== Polar metabolites of healthy mouse tibialis anterior muscle by positive-mode LC-MS ==

Tibialis anterior, a mostly fast-twitch hindlimb muscle, was taken from tumour-free mice, weighed, snap-frozen and extracted in cold methanol, acetonitrile and water. The extract was analysed by reversed-phase liquid chromatography with positive-mode mass spectrometry. The samples served as healthy controls in a study of why skeletal muscle resists colonisation by spreading breast cancer cells.

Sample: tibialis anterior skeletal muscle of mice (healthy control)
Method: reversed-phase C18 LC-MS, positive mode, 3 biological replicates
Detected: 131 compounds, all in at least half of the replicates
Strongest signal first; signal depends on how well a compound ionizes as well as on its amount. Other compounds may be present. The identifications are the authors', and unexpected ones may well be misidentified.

Taurine
Carnitine
CAR 2:0
Glutamine
Nicotinamide
Glutathione
IMP
5-Oxoproline
Alanine
Glutamic acid
Valine
Hypoxanthine
Lysine
Proline
Carnosine
Methionine
Histidine
Leucine
Tryptophan
N-Acetylhistidine
Citrulline
Tyrosine
Threonine
Phenylalanine
trans-4-Hydroxyproline
Glycine
CAR 4:0
Arginine
Inosine
5-Hydroxyisouric acid
AMP
Serine
Aspartic acid
Hypotaurine
Asparagine
CAR 6:0
Xanthine
UMP
Ornithine
GMP
Methylmalonylcarnitine
CAR 5:0
5,6-Dihydrouracil
CAR 3:0;DC
Cytidine
Guanidoacetic acid
Glutathione disulfide
Mevalonic acid
Spermidine
Ascorbic acid
CAR 10:0;OH
CAR 8:0
Uric acid
Cytosine
Cysteinylglycine
Sphingosine
Allantoin
CAR 3:0
CAR 8:0;OH
gamma-Oxalocrotonic acid
ADMA
Uracil
CAR 5:0;OH
5'-Methylthioadenosine
Adenine
S-Adenosylmethionine
CAR 16:1
Methionine sulfoxide
CAR 16:0;OH
CMP
N-Methylethanolamine phosphate
S-Adenosylhomocysteine
CAR 18:1;O
CAR 14:0
CAR 5:1
gamma-Glutamyl-gamma-aminobutyric acid
Adenylyl sulfate
CAR 18:2
Guanine
CAR 12:0;OH
gamma-Glutamylputrescine
Glycerophosphoethanolamine
Cysteine
gamma-Glutamylalanine
N-Acetylmethionine
CAR 16:2
Guanosine
N-Acetylaspartic acid
CAR 10:0
Putrescine
CAR 18:3
CAR 6:1
CAR 8:1
Tyramine
Homocysteine
NADPH
Phosphoserine
Dehydroascorbic acid
Argininosuccinic acid
N-Acetylphenylalanine
CAR 14:1
Hydroxynonanoylcarnitine
Thymine
Spermine
CAR 12:1
gamma-Glutamylglutamine
S-Glutathionylcysteine
N-Acetylglutamic acid
Allantoic acid
CAR 3:1
4-Imidazolone-5-propanoic acid
N-Formylkynurenine
CAR 22:6
Methylglutarylcarnitine
Kynurenine
cIMP
CAR 7:0;diacid
CAR 17:0
CDP-choline
2-Aminomuconic acid
Epinephrine
Pyridoxal
CAR 11:0;OH
Thymidine
CAR 12:0;DC
NADH
DOPA
CAR 22:5
Xanthosine
Deoxycholic acid
Testosterone

Taurine, carnitine and acetylcarnitine are the strongest signals, with glutamine, nicotinamide and glutathione close behind. IMP and carnosine rank high, as expected for fast-twitch muscle, in which AMP is deaminated to IMP and carnosine buffers acid.